# Q69MKIAA0846 protein (Rasgrp3) in Mus musculus

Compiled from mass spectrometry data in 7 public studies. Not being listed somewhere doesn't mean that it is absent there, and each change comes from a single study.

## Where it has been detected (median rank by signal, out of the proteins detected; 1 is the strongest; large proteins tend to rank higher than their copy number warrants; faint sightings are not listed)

• B cells [#2700 of 6800 (2 studies, 1800 to 3700)]
• hepatoma cells [#3900 of 8600 (1 study)]
• BV-2 cells [#4300 of 8100 (1 study)]
• IMG microglial cells [#4200 of 7700 (2 studies, 3700 to 4800)]
• microglia [#4400 of 7000 (1 study)]
• glomeruli [#5900 of 9700 (1 study)]

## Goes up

• Myc knockout vs control, in splenic follicular B cells from mice, sorted and activated in culture with anti-IgM and IL-4 for 24 h: 1.6x (n=3)
• anti-CD40 (40 h) vs naive, in B cells purified from lymph nodes of adult C57BL/6 mice: 1.8x (n=3)

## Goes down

• LPS + IL-4 stimulation vs naive, in primary B cells from mouse lymph nodes, activated in culture: 11x (n=3)
• MYCi361 vs untreated, both activated, in primary B cells from mouse lymph nodes: 4.4x (n=3)
• activated vs naive, in primary B cells from mouse lymph nodes: 1.7x (n=3)
• LPS and IL-4 (24 h) vs naive, in CD19+ B cells sorted from lymph nodes of adult C57BL/6 mice: 3x (n=3)
• anti-CD40 + IL-4 (40 h) vs naive, in B cells purified from lymph nodes of adult C57BL/6 mice: 1.6x (n=3)
• anti-IgM (40 h) vs naive, in B cells purified from lymph nodes of adult C57BL/6 mice: 1.6x (n=3)
• anti-IgM + IL-4 (40 h) vs naive, in B cells purified from lymph nodes of adult C57BL/6 mice: 1.9x (n=3)
• LPS (24 h) vs untreated, in wild type cells, in immortalized adult-derived mouse microglial (IMG) cells: 3.4x (n=3)
• LPS (24 h) vs untreated, in Kdm5b knockout cells, in immortalized adult-derived mouse microglial (IMG) cells: 3x (n=3)